Ecsit (Evolutionarily conserved signaling intermediate in Toll pathway, mitochondrial) in Rattus norvegicus

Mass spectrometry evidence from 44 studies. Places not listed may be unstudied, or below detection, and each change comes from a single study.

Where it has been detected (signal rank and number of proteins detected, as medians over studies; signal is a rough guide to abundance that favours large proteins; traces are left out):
* atrial cardiomyocytes — rank 840 of 4400 (1 study)
* heart ventricle — rank 660 of 2100 (1 study)
* kidney tubules — rank 1400 of 5900 (1 study)
* heart — rank 1300 of 4200 (9 studies, middle half 1300 to 1400)
* left ventricle — rank 1500 of 5400 (1 study)
* heart left ventricle — rank 1400 of 3600 (2 studies, 1300 to 1400)
* right ventricle — rank 1700 of 5300 (1 study)
* kidney — rank 1800 of 5100 (4 studies, 1600 to 2600)
* glomerulus — rank 2000 of 6200 (1 study)
* primitive heart tube — rank 2200 of 7100 (1 study)
* cardiomyocytes — rank 1800 of 4700 (2 studies, 1800 to 1900)
* right atrium — rank 2000 of 5700 (1 study)
* R28 cells — rank 1800 of 4200 (1 study)
* left atrium — rank 2100 of 5600 (1 study)
* liver — rank 2100 of 3600 (6 studies, 1600 to 2800)
* heart primordium — rank 3000 of 7200 (1 study)
* INS-1 cells — rank 2700 of 5000 (1 study)
* INS-1 832/13 cells — rank 2200 of 3200 (1 study)
* submandibular gland — rank 2600 of 4700 (1 study)
* spinal cord — rank 3000 of 6200 (3 studies, 2200 to 3400)
* cultured neuronal cells — rank 3300 of 6300 (1 study)
* hippocampus — rank 3800 of 8000 (3 studies, 2500 to 3900)
* INS-1E cells — rank 4400 of 10000 (1 study)
* cerebellum molecular layer — rank 3200 of 5100 (1 study)
* frontal cortex — rank 3300 of 5800 (2 studies, 2600 to 4100)
* cerebellar white matter — rank 3200 of 4900 (1 study)
* NR8383 cells — rank 3700 of 6000 (1 study)
* bone marrow mesenchymal stromal cells — rank 4500 of 7300 (1 study)
* neurointermediate lobe of pituitary — rank 5400 of 7800 (1 study)

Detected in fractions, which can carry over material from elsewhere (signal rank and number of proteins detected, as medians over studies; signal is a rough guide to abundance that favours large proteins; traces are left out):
* L6 myoblasts, membranes — rank 920 of 6200 (1 study)
* INS-1E cells, nucleus — rank 1700 of 9300 (1 study)

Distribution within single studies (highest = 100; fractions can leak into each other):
* left ventricle 100, right ventricle 70, right atrium 60, left atrium 48
* fractions of INS-1E cells: nucleus 100, membranes 32, whole 18

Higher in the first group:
* angiotumoroid (tumor cells plus microvascular fragments) vs microvascular fragment spheroid [angiotumoroids of primary rat breast tumor cells co-cultured with adipose-derived microvascular fragments in low-attachment culture vs spheroids of rat adipose-derived microvascular fragments grown in low-attachment culture]: 1.6x (n=4)
* 3 days of differentiation vs undifferentiated myoblasts [membrane-enriched fraction of rat L6 myoblast cell line differentiated into myotubes]: 1.3x (n=3)

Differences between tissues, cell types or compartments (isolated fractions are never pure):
* nucleus vs total lysate [Rattus norvegicus INS-1E cells]: 4.9x higher (n=3)
* tubules vs glomeruli, after ex vivo perifusion [Rattus norvegicus]: 2.1x higher (n=3)
* left atrium vs left ventricle [heart tissue of rats]: 2x lower (n=3)